**CKAP5, Cytoskeleton associated protein 5, Felis catus**

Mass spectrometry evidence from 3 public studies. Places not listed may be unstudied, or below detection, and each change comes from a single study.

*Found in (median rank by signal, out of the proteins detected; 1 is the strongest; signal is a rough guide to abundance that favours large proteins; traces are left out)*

- oocytes  rank 970 of 3200 (1 study)
- blood serum  rank 940 of 1600 (1 study)
- renal cortex  rank 1800 of 2600 (1 study)